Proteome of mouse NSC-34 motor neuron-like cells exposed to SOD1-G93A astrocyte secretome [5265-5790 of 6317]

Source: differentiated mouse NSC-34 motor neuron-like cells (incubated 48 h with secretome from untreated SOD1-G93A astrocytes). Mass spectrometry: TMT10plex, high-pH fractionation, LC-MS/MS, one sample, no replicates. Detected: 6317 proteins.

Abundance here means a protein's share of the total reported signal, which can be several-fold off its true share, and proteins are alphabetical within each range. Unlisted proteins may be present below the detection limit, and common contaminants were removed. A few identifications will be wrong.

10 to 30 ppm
Aagab Alpha- and gamma-adaptin-binding protein p34
Abca9 ATP-binding cassette sub-family A member 9
ABCG1 ATP-binding cassette sub-family G member 1
ABCG2 ATP-binding cassette sub-family G member 2
Abhd1 Protein ABHD1
ABLIM2 Actin-binding LIM protein 2
ADAM8 Disintegrin and metalloproteinase domain-containing protein 8
Adck1 AarF domain-containing protein kinase 1
ADHFE1 Hydroxyacid-oxoacid transhydrogenase, mitochondrial
Adnp2 Activity-dependent neuroprotector homeobox protein 2
Aff4 AF4/FMR2 family member 4
Aif1 Allograft inflammatory factor 1
ALDH1A7 Aldehyde dehydrogenase family 1, subfamily A7
ALG14 UDP-N-acetylglucosamine transferase subunit ALG14 homolog
Alkbh8 tRNA (carboxymethyluridine(34)-5-O)-methyltransferase ALKBH8
Ambra1 Activating molecule in BECN1-regulated autophagy protein 1
Ammecr1l AMMECR1-like protein
AMOTL2 Angiomotin-like protein 2
Anapc10 Anaphase-promoting complex subunit 10
Ankrd13c Ankyrin repeat domain-containing protein 13C
ANKZF1 Ankyrin repeat and zinc finger domain-containing protein 1
ANP32E Acidic leucine-rich nuclear phosphoprotein 32 family member E
ANTXR1 Anthrax toxin receptor 1
Ap3s2 AP-3 complex subunit sigma-2
Ap4e1 AP-4 complex subunit epsilon-1
APLP2 Amyloid-like protein 2
Apobr Apolipoprotein B receptor
Appbp2 Amyloid protein-binding protein 2
ARHGAP29 Rho GTPase-activating protein 29
Arhgef19 Rho guanine nucleotide exchange factor 19
Armcx1 Armadillo repeat-containing X-linked protein 1
Asap3 Arf-GAP with SH3 domain, ANK repeat and PH domain-containing protein 3
Aspm Abnormal spindle-like microcephaly-associated protein homolog
Atad5 ATPase family AAA domain-containing protein 5
ATAT1 Alpha-tubulin N-acetyltransferase 1
Atg101 Autophagy-related protein 101
Atp5mf ATP synthase F(0) complex subunit f, mitochondrial
Atrn Attractin
B4galt1 Beta-1,4-galactosyltransferase 1
Bbs2 BBSome complex member BBS2
BBS7 Bardet-Biedl syndrome 7 protein homolog
Bcam Basal cell adhesion molecule
Bclaf3 BCLAF1 and THRAP3 family member 3
Bend3 BEN domain-containing protein 3
Bid BH3-interacting domain death agonist
Bin2 Bridging integrator 2
Bloc1s5 Biogenesis of lysosome-related organelles complex 1 subunit 5
Bltp1 Bridge-like lipid transfer protein family member 1
BNIP2 BCL2/adenovirus E1B 19 kDa protein-interacting protein 2
Borcs8 Protein Borcs8
Bpgm Bisphosphoglycerate mutase
BTD Biotinidase
Bub1b Mitotic checkpoint serine/threonine-protein kinase BUB1 beta
C1QTNF3 Complement C1q tumor necrosis factor-related protein 3
Ca5b Carbonic anhydrase 5B, mitochondrial
CALCOCO1 Calcium-binding and coiled-coil domain-containing protein 1
CAMKK1 Calcium/calmodulin-dependent protein kinase kinase 1
CARD19 Protein 1110007C09Rik
Card9 Caspase recruitment domain-containing protein 9
CBL E3 ubiquitin-protein ligase CBL
Cbr2 Carbonyl reductase [NADPH] 2
CCDC97 Coiled-coil domain-containing protein 97
CCM2 Cerebral cavernous malformations protein 2 homolog
CD276 CD276 antigen
Cd82 CD82 antigen
Cdc42bpg Serine/threonine-protein kinase MRCK gamma
Celf2 CUGBP Elav-like family member 2
Cenpq Centromere protein Q
CEP131 5-azacytidine induced gene 1
Cfap410 Cilia- and flagella-associated protein 410
Chn1 N-chimaerin
CHRAC1 Chromatin accessibility complex 1, isoform CRA_a
Ciao2a Cytosolic iron-sulfur assembly component 2A
Cirbp Cold-inducible RNA-binding protein
CKM Creatine kinase M-type
CLCN2 Chloride channel protein
CLN5 Ceroid-lipofuscinosis neuronal protein 5 homolog
CNEP1R1 Nuclear envelope phosphatase-regulatory subunit 1
Cnot6l CCR4-NOT transcription complex subunit 6-like
Coa5 Cytochrome c oxidase assembly factor 5
Coa6 Cytochrome c oxidase assembly factor 6 homolog
Colec12 Collectin-12
Copz2 Coatomer subunit zeta-2
COQ4 Ubiquinone biosynthesis protein COQ4 homolog, mitochondrial
Cox11 Cytochrome c oxidase assembly protein COX11, mitochondrial
Cox20 Cytochrome c oxidase assembly protein COX20, mitochondrial
Cptp Ceramide-1-phosphate transfer protein
CREG1 Cellular repressor of E1A-stimulated genes 1, isoform CRA_a
Crocc Rootletin
Csf1r Macrophage colony-stimulating factor 1 receptor
CSNK1G1 Casein kinase I isoform gamma-1
Ctdsp1 Carboxy-terminal domain RNA polymerase II polypeptide A small phosphatase 1
Cyb5r4 Cytochrome b5 reductase 4
Cyfip2 Cytoplasmic FMR1-interacting protein 2
Cyp27a1 Sterol 26-hydroxylase, mitochondrial
DAP Death-associated protein
Dapk3 Death-associated protein kinase 3
Dcaf10 DDB1- and CUL4-associated factor 10
Ddr1 Epithelial discoidin domain-containing receptor 1
Ddx49 Probable ATP-dependent RNA helicase DDX49
DDX55 ATP-dependent RNA helicase DDX55
Ddx59 Probable ATP-dependent RNA helicase DDX59
Dennd5a DENN domain-containing protein 5A
Dgkh Diacylglycerol kinase eta
Dipk2a Divergent protein kinase domain 2A
Dlgap4 Disks large-associated protein 4
Dmap1 DNA methyltransferase 1-associated protein 1
Dnaaf3 Dynein axonemal assembly factor 3
Dnaja4 DnaJ homolog subfamily A member 4
Dnajb2 DnaJ homolog subfamily B member 2
DNAJC19 Mitochondrial import inner membrane translocase subunit TIM14
Dnajc21 DnaJ homolog subfamily C member 21
DNM3 Dynamin-3
DNMBP Dynamin-binding protein
Dok1 Docking protein 1
Dok2 Docking protein 2
Dpy19l1 Protein C-mannosyl-transferase DPY19L1
Dpyd Dihydropyrimidine dehydrogenase [NADP(+)]
Dpysl4 Dihydropyrimidinase-related protein 4
Dr1 Protein Dr1
DSCC1 Protein Dscc1
DSTYK Dual serine/threonine and tyrosine protein kinase
DTX2 Deltex 2 homolog (Drosophila), isoform CRA_b
DUS1L tRNA-dihydrouridine(16/17) synthase
DUSP3 Dual-specificity protein phosphatase 3
Dync2li1 Cytoplasmic dynein 2 light intermediate chain 1
DYRK1A Dual-specificity tyrosine-phosphorylation-regulated kinase 1A
Ece1 Endothelin-converting enzyme 1
ECM1 Extracellular matrix protein 1
Efemp1 EGF-containing fibulin-like extracellular matrix protein 1
EI24 Etoposide induced 2.4 mRNA
Eif1ad Probable RNA-binding protein EIF1AD
Eif4ebp1 Eukaryotic translation initiation factor 4E-binding protein 1
ELMSAN1 Protein Elmsan1
EMSY BRCA2-interacting transcriptional repressor EMSY
Ephx2 Bifunctional epoxide hydrolase 2
EPN2 Epsin-2
Eps8 Epidermal growth factor receptor kinase substrate 8
Ergic2 Endoplasmic reticulum-Golgi intermediate compartment protein 2
ETNK1 Ethanolamine kinase 1
ETV4 ETS translocation variant 4
EVL Ena/VASP-like protein
EXTL3 Exostoses (Multiple)-like 3
F13a1 Coagulation factor XIII A chain
Fabp4 Fatty acid-binding protein, adipocyte
Fahd2a Oxaloacetate tautomerase Fahd2a, mitochondrial
FAM111A Protein FAM111A
Fam118b Protein FAM118B
Fam151b Protein FAM151B
FAM172A Protein FAM172A
Fam185a Protein FAM185A
FAM193A Protein FAM193A
FAM234A Protein FAM234A
Fam234b Protein FAM234B
Fbxl16 F-box/LRR-repeat protein 16
FBXL19 F-box/LRR-repeat protein 19
FBXL8 F-box and leucine-rich repeat protein 8, isoform CRA_b
Fbxo4 F-box only protein 4
Fchsd2 F-BAR and double SH3 domains protein 2
Fdx2 Ferredoxin-2, mitochondrial
FGD4 FYVE, RhoGEF and PH domain-containing protein 4
Fkbp11 Peptidyl-prolyl cis-trans isomerase FKBP11
FKBP14 Peptidyl-prolyl cis-trans isomerase
Flvcr1 Choline/ethanolamine transporter FLVCR1
Fmod Fibromodulin
FNIP2 Folliculin-interacting protein 2
Foxo3 Forkhead box protein O3
Fpgt Fucose-1-phosphate guanylyltransferase
Gamt Guanidinoacetate N-methyltransferase
GAS2L3 GAS2-like protein 3
GAS7 Growth arrest-specific protein 7
Gde1 Glycerophosphodiester phosphodiesterase 1
Gdpgp1 GDP-D-glucose phosphorylase 1
Ggct Gamma-glutamylcyclotransferase
Gins1 DNA replication complex GINS protein PSF1
Gle1 mRNA export factor GLE1
GLMP Glycosylated lysosomal membrane protein
GLRX Glutaredoxin, isoform CRA_a
GM16286 MCG141091, isoform CRA_a
GM20431 Protein Gm20431
GM561 Gene model 561, (NCBI)
Gna12 Guanine nucleotide-binding protein subunit alpha-12
Gnb2 Guanine nucleotide-binding protein G(I)/G(S)/G(T) subunit beta-2
Gnb5 Guanine nucleotide-binding protein subunit beta-5
GRK5 Protein-serine/threonine kinase
Gspt2 Eukaryotic peptide chain release factor GTP-binding subunit ERF3B
Gstcd Glutathione S-transferase C-terminal domain-containing protein
GTF2H2 General transcription factor II H, polypeptide 2, isoform CRA_a
GTPBP8 GTP-binding protein 8
Hdac4 Histone deacetylase 4
Hddc3 Guanosine-3',5'-bis(diphosphate) 3'-pyrophosphohydrolase MESH1
Herc6 E3 ISG15--protein ligase Herc6
Hmga2 High mobility group protein HMGI-C
Hps3 BLOC-2 complex member HPS3
HPS5 Hermansky-Pudlak syndrome 5 protein homolog
Hras GTPase HRas
Hsbp1 Heat shock factor-binding protein 1
Hspbap1 HSPB1-associated protein 1
Idua Alpha-L-iduronidase
Ifit1 Antiviral innate immune response effector IFIT1
Ift74 Intraflagellar transport protein 74 homolog
IFT88 Intraflagellar transport 88 homolog (Chlamydomonas)
Il6st Interleukin-6 receptor subunit beta
Insr Insulin receptor
Ints12 Integrator complex subunit 12
Ints8 Integrator complex subunit 8
IQSEC2 ARF6 guanine nucleotide exchange factor IQArfGEF
IRAK3 Interleukin-1 receptor-associated kinase 3
Irs1 Insulin receptor substrate 1
Itgb3 Integrin beta-3
Kansl3 KAT8 regulatory NSL complex subunit 3
Kat6b Histone acetyltransferase KAT6B
KCTD10 BTB/POZ domain-containing adapter for CUL3-mediated RhoA degradation protein 3
KCTD5 BTB/POZ domain-containing protein KCTD5
KDM5A Lysine-specific demethylase 5A
Khdrbs3 KH domain-containing, RNA-binding, signal transduction-associated protein 3
KHK Ketohexokinase
Klhl25 Kelch-like protein 25
KLHL42 Kelch domain containing 5
KLHL7 Kelch-like 7 (Drosophila), isoform CRA_c
LAMTOR1 Ragulator complex protein LAMTOR1
Lamtor3 Ragulator complex protein LAMTOR3
LARGE Glycosyltransferase-like protein LARGE1
Lcmt2 tRNA wybutosine-synthesizing protein 4
LENG8 Leukocyte receptor cluster (LRC) member 8, isoform CRA_a
Lgalsl Galectin-related protein
Lin28a Protein lin-28 homolog A
Lmtk2 Serine/threonine-protein kinase LMTK2
Lrp12 Low-density lipoprotein receptor-related protein 12
LRRC16A F-actin-uncapping protein LRRC16A
Lrrc58 Leucine-rich repeat-containing protein 58
LRWD1 Leucine-rich repeat and WD repeat-containing protein 1
LYPLAL1 Lysophospholipase-like protein 1
Map3k11 Mitogen-activated protein kinase kinase kinase 11
Map3k6 Mitogen-activated protein kinase kinase kinase 6
MAP4K3 Mitogen-activated protein kinase kinase kinase kinase
Mapkap1 Target of rapamycin complex 2 subunit MAPKAP1
Mark3 MAP/microtubule affinity-regulating kinase 3
MAST4 Microtubule-associated serine/threonine-protein kinase 4
Mastl Serine/threonine-protein kinase greatwall
Mavs Mitochondrial antiviral-signaling protein
Mbtps2 Membrane-bound transcription factor site-2 protease
Med6 Mediator of RNA polymerase II transcription subunit 6
Megf8 Multiple epidermal growth factor-like domains protein 8
METTL3 N6-adenosine-methyltransferase subunit METTL3
MFSD3 Major facilitator superfamily domain containing 3
Mfsd5 Molybdate-anion transporter
Mgmt Methylated-DNA--protein-cysteine methyltransferase
Mib2 E3 ubiquitin-protein ligase MIB2
Micall1 MICAL-like protein 1
Miga2 Mitoguardin 2
Mindy1 Ubiquitin carboxyl-terminal hydrolase MINDY-1
MKL1 MKL/myocardin-like protein 1
MLLT1 Btk-PH-domain binding protein
Mnat1 CDK-activating kinase assembly factor MAT1
Mogat2 2-acylglycerol O-acyltransferase 2
Mon1b Vacuolar fusion protein MON1 homolog B
Mospd1 Motile sperm domain-containing protein 1
MPV17 Protein Mpv17
Mrps17 Small ribosomal subunit protein uS17m
Mrps28 Small ribosomal subunit protein bS1m
mt-Nd3 NADH-ubiquinone oxidoreductase chain 3
Mterf4 Transcription termination factor 4, mitochondrial
MTFR1L Mitochondrial fission regulator 1-like
Mtmr10 Myotubularin-related protein 10
Mxra8 Matrix remodeling-associated protein 8
MYH13 Protein Myh13
Myo19 Unconventional myosin-XIX
N4bp1 NEDD4-binding protein 1
N4bp2l2 NEDD4-binding protein 2-like 2
NAALAD2 N-acetylated alpha-linked acidic dipeptidase 2, isoform CRA_a
Nacc2 Nucleus accumbens-associated protein 2
Naprt Nicotinate phosphoribosyltransferase
NCOA2 Nuclear receptor coactivator 2
NDRG3 Protein NDRG3
Ndrg4 Protein NDRG4
Ndufa13 NADH dehydrogenase [ubiquinone] 1 alpha subcomplex subunit 13
NEDD4L E3 ubiquitin-protein ligase NEDD4-like
Nek6 Serine/threonine-protein kinase Nek6
Neu1 Sialidase-1
Nme3 Nucleoside diphosphate kinase 3
Nme4 Nucleoside diphosphate kinase, mitochondrial
NMNAT1 Nicotinamide-nucleotide adenylyltransferase
Nnmt Nicotinamide N-methyltransferase
Noct Nocturnin
NOP16 Nucleolar protein 16
Nop9 Nucleolar protein 9
NPHP3 Nephrocystin-3
Nprl3 GATOR1 complex protein NPRL3
Nr3c1 Glucocorticoid receptor
Nradd Death domain-containing membrane protein NRADD
Nudt12 NAD-capped RNA hydrolase NUDT12
Nudt18 8-oxo-dGDP phosphatase NUDT18
Oma1 Metalloendopeptidase OMA1, mitochondrial
ORAI1 Calcium release-activated calcium channel 1
Orc4 Origin recognition complex subunit 4
OSBPL5 Oxysterol-binding protein
OTUD4 OTU domain-containing protein 4
Otud7b OTU domain-containing protein 7B
Otulinl Inactive ubiquitin thioesterase OTULINL
Pacc1 Proton-activated chloride channel
PACS2 Phosphofurin acidic cluster sorting protein 2
PACSIN1 Protein kinase C and casein kinase substrate in neurons protein 1
Parp10 Protein mono-ADP-ribosyltransferase PARP10
Pask PAS domain-containing serine/threonine-protein kinase
Paxip1 PAX-interacting protein 1
Pcgf5 Polycomb group RING finger protein 5
PDCD2L Programmed cell death protein 2-like
Pde6d Retinal rod rhodopsin-sensitive cGMP 3',5'-cyclic phosphodiesterase subunit delta
Pdk2 [Pyruvate dehydrogenase (acetyl-transferring)] kinase isozyme 2, mitochondrial
Pdss1 All trans-polyprenyl-diphosphate synthase PDSS1
Pdzd11 PDZ domain-containing protein 11
Pex7 Peroxisomal targeting signal 2 receptor
Pfkfb4 6-phosphofructo-2-kinase/fructose-2,6-bisphosphatase 4
Pgap4 GPI-N-acetylgalactosamine transferase PGAP4
PHYHD1 Phytanoyl-CoA dioxygenase domain-containing protein 1
Pi4k2b Phosphatidylinositol 4-kinase type 2-beta
Pigl N-acetylglucosaminyl-phosphatidylinositol de-N-acetylase
Pik3ap1 Phosphoinositide 3-kinase adapter protein 1
PIK3CD Phosphatidylinositol 4,5-bisphosphate 3-kinase catalytic subunit delta isoform
PIPOX Peroxisomal sarcosine oxidase
PKP4 Plakophilin-4
Plce1 1-phosphatidylinositol 4,5-bisphosphate phosphodiesterase epsilon-1
Plcxd3 Phosphatidylinositol-specific phospholipase C, X domain containing 3
Plekha8 Pleckstrin homology domain-containing family A member 8
Plekhf1 Pleckstrin homology domain-containing family F member 1
Plekhh3 Pleckstrin homology domain-containing family H member 3
Plekhm3 Pleckstrin homology domain-containing family M member 3
Plekho2 Pleckstrin homology domain-containing family O member 2
Plxdc2 Plexin domain-containing protein 2
Plxna3 Plexin-A3
PMS1 Postmeiotic segregation increased 1 (S. cerevisiae)
Polr2g DNA-directed RNA polymerase II subunit RPB7
Polr2i DNA-directed RNA polymerase II subunit RPB9
POLR2J DNA-directed RNA polymerase II subunit RPB11
Pomgnt1 Protein O-linked-mannose beta-1,2-N-acetylglucosaminyltransferase 1
PPP1R11 Protein phosphatase 1 regulatory subunit 11
PPP1R12C Protein phosphatase 1 regulatory subunit 12C
PPP2R3A 3222402P14Rik protein
Ppp3cc Serine/threonine-protein phosphatase 2B catalytic subunit gamma isoform
Ppp4r3b Serine/threonine-protein phosphatase 4 regulatory subunit 3B
PPT2 Lysosomal thioesterase PPT2
Pptc7 Protein phosphatase PTC7 homolog
Praf2 PRA1 family protein 2
PRDM2 Protein Prdm2
Prelid3b PRELI domain containing protein 3B
PRKAB1 5'-AMP-activated protein kinase subunit beta-1
Psd4 PH and SEC7 domain-containing protein 4
PSMB9 Proteasome subunit beta type
Psmd9 26S proteasome non-ATPase regulatory subunit 9
Psmg3 Proteasome assembly chaperone 3
Ptcd1 Pentatricopeptide repeat-containing protein 1, mitochondrial
Ptges Prostaglandin E synthase
Ptms Parathymosin
PTPRG Receptor-type tyrosine-protein phosphatase gamma
PTPRO Receptor-type tyrosine-protein phosphatase O
Ptprs Receptor-type tyrosine-protein phosphatase S
Q5EBG8 Uncharacterized protein C1orf50 homolog
Rab33b Ras-related protein Rab-33B
Rab39 RAB39, member RAS oncogene family
RAB40C Ras-related protein Rab-40C
RABEPK Rab9 effector protein with kelch motifs
Rabgap1l Rab GTPase-activating protein 1-like
RAC1 RAS-related C3 botulinum substrate 1
RAP1A Ras-related protein Rap-1A
Rap2c Ras-related protein Rap-2c
RAPGEF1 Protein Rapgef1
RAPGEF2 Rap guanine nucleotide exchange factor 2
RASAL3 RAS protein activator-like-3
Rb1 Retinoblastoma-associated protein
RBBP9 Putative hydrolase RBBP9
RBM33 RNA-binding protein 33
RBMS2 RNA-binding motif, single-stranded-interacting protein 2
Rbmx RNA-binding motif protein, X chromosome
Rbmx2 RNA-binding motif protein, X-linked 2
Rdh14 Retinol dehydrogenase 14
Reck Reversion-inducing cysteine-rich protein with Kazal motifs
RECQL4 ATP-dependent DNA helicase Q4
Reep3 Receptor expression-enhancing protein 3
Reep4 Receptor expression-enhancing protein 4
Rftn2 Raftlin-2
Rfx1 MHC class II regulatory factor RFX1
RGP1 RAB6A-GEF complex partner protein 2
RGS19 Regulator of G-protein-signaling 19
RGS6 Regulator of G-protein-signaling 6
Rhbdf1 Inactive rhomboid protein 1
Rhob Rho-related GTP-binding protein RhoB
Riok2 Serine/threonine-protein kinase RIO2
Rlig1 RNA ligase 1
ROR2 Tyrosine-protein kinase transmembrane receptor ROR2
RPP40 Ribonuclease P protein subunit p40
Rprd1a Regulation of nuclear pre-mRNA domain-containing protein 1A
Rps6ka4 Ribosomal protein S6 kinase alpha-4
RPS6KC1 Ribosomal protein S6 kinase delta-1
Rpusd3 Mitochondrial mRNA pseudouridine synthase Rpusd3
Sat2 Thialysine N-epsilon-acetyltransferase
Scaf4 SR-related and CTD-associated factor 4
Scmh1 Polycomb protein SCMH1
Sdhaf2 Succinate dehydrogenase assembly factor 2, mitochondrial
Selenbp2 Selenium-binding protein 2
Selenoo Protein adenylyltransferase SelO, mitochondrial
Selenow Selenoprotein W
Serpinb2 Plasminogen activator inhibitor 2, macrophage
SERPINE1 Plasminogen activator inhibitor 1
Sgcb Beta-sarcoglycan
Sh2b2 SH2B adapter protein 2
SIDT2 SID1 transmembrane family member 2
Sirt5 NAD-dependent protein deacylase sirtuin-5, mitochondrial
Slc15a4 Solute carrier family 15 member 4
Slc20a2 Sodium-dependent phosphate transporter 2
SLC22A23 Solute carrier family 22 member 23
Slc25a29 Mitochondrial basic amino acids transporter
Slc25a45 Solute carrier family 25 member 45
Slc2a3 Solute carrier family 2, facilitated glucose transporter member 3
Slc6a8 Sodium- and chloride-dependent creatine transporter 1
Slc7a2 Cationic amino acid transporter 2
Smap2 Stromal membrane-associated protein 2
Smg5 Nonsense-mediated mRNA decay factor SMG5
Smg6 Telomerase-binding protein EST1A
Smg9 Nonsense-mediated mRNA decay factor SMG9
Smim12 Small integral membrane protein 12
SMIM4 Small integral membrane protein 4
Snap29 Synaptosomal-associated protein 29
Snrpd1 Small nuclear ribonucleoprotein Sm D1
Snrpe Small nuclear ribonucleoprotein E
SNX13 Sorting nexin-13
SNX29 Sorting nexin-29
Snx33 Sorting nexin-33
Srd5a3 Polyprenal reductase
SREBF1 Sterol regulatory element-binding protein 1
Srebf2 Sterol regulatory element-binding protein 2
ST3GAL5 Lactosylceramide alpha-2,3-sialyltransferase
ST8SIA4 CMP-N-acetylneuraminate-poly-alpha-2,8-sialyltransferase
Stat5a Signal transducer and activator of transcription 5A
STK16 Serine/threonine-protein kinase 16
Stk17b Serine/threonine-protein kinase 17B
SUDS3 Sin3 histone deacetylase corepressor complex component SDS3
Surf2 Surfeit locus protein 2
SUV39H2 Histone-lysine N-methyltransferase SUV39H2
Sync Syncoilin
SYNGR2 Synaptogyrin 2, isoform CRA_c
Sypl1 Synaptophysin-like protein 1
Szt2 KICSTOR complex protein SZT2
TACC1 Transforming acidic coiled-coil-containing protein 1
TAF4 Protein Taf4
Tasor2 Protein TASOR 2
Tbc1d10b TBC1 domain family member 10B
Tbc1d32 Protein broad-minded
Tbc1d9 TBC1 domain family member 9
Tcp11l1 T-complex protein 11-like protein 1
TGFBI Transforming growth factor, beta induced
Timm13 Mitochondrial import inner membrane translocase subunit Tim13
Timm8a1 Mitochondrial import inner membrane translocase subunit Tim8 A
TMCC1 Transmembrane and coiled-coil domains protein 1
Tmed1 Transmembrane emp24 domain-containing protein 1
Tmem106a Transmembrane protein 106A
Tmem129 E3 ubiquitin-protein ligase TM129
TMEM143 Transmembrane protein 143
Tmem165 Putative divalent cation/proton antiporter TMEM165
Tmem176b Transmembrane protein 176B
TMEM199 Expressed sequence AI316787
Tmem230 Transmembrane protein 230
Tmem35a Novel acetylcholine receptor chaperone
TMEM67 Meckelin
Tmem68 DGAT1/2-independent enzyme synthesizing storage lipids
Tmem87b Transmembrane protein 87B
Tmod1 Tropomodulin-1
TNIP1 TNFAIP3-interacting protein 1
TOM1L1 TOM1-like protein 1
Tom1l2 TOM1-like protein 2
Tomm5 Mitochondrial import receptor subunit TOM5 homolog
Tpcn2 Two pore channel protein 2
TPMT Thiopurine S-methyltransferase
Traf6 TNF receptor-associated factor 6
TRAFD1 TRAF-type zinc finger domain-containing protein 1
TRIM16 Tripartite motif-containing protein 16
TSC22D1 TSC22 domain family protein 1
Tsc22d2 TSC22 domain family protein 2
Tspan7 Tetraspanin-7
Tsr3 18S rRNA aminocarboxypropyltransferase
TSSC4 Protein TSSC4
Tstd2 Thiosulfate sulfurtransferase/rhodanese-like domain-containing protein 2
Ttc7 Tetratricopeptide repeat protein 7A
Ttc7b Tetratricopeptide repeat protein 7B
Ttf1 Transcription termination factor 1
Tti2 TELO2-interacting protein 2
Txlng Gamma-taxilin
Tysnd1 Peroxisomal leader peptide-processing protease
TYW3 tRNA wybutosine-synthesizing protein 3 homolog
Tyw5 tRNA wybutosine-synthesizing protein 5
Uba7 Ubiquitin-like modifier-activating enzyme 7
Ubac2 Ubiquitin-associated domain-containing protein 2
Ubash3b Ubiquitin-associated and SH3 domain-containing protein B
UBE2A Ubiquitin-conjugating enzyme E2 A
Ube2f NEDD8-conjugating enzyme UBE2F
UBE2S MCG20927, isoform CRA_b
Ube3b Ubiquitin-protein ligase E3B
Unc119b Protein unc-119 homolog B
Unc93b1 Protein unc-93 homolog B1
Usp25 Ubiquitin carboxyl-terminal hydrolase 25
Utp23 rRNA-processing protein UTP23 homolog
VIMP Histocompatibility 47, isoform CRA_b
Vps54 Vacuolar protein sorting-associated protein 54
Wars2 Tryptophan--tRNA ligase, mitochondrial
WBSCR16 RCC1-like G exchanging factor-like protein
WBSCR27 Protein Wbscr27
Wdr53 WD repeat-containing protein 53
Wdr54 WD repeat-containing protein 54
WHSC1L1 Histone-lysine N-methyltransferase NSD3
Wnt5a Protein Wnt-5a
Wwox WW domain-containing oxidoreductase
Wwp1 NEDD4-like E3 ubiquitin-protein ligase WWP1
YIF1B Protein YIF1B
Zcchc24 Zinc finger CCHC domain-containing protein 24
Zdhhc13 Palmitoyltransferase ZDHHC13
Zdhhc20 Palmitoyltransferase ZDHHC20
Zdhhc5 Palmitoyltransferase ZDHHC5
Zer1 Protein zer-1 homolog
ZFAND2B AN1-type zinc finger protein 2B
ZFC3H1 Protein Zfc3h1
Zfyve26 Zinc finger FYVE domain-containing protein 26
Zmiz1 Zinc finger MIZ domain-containing protein 1
Znf143 Zinc finger protein 143
Znf654 Zinc finger protein 654
Znf771 Zinc finger protein 771
Znhit2 Zinc finger HIT domain-containing protein 2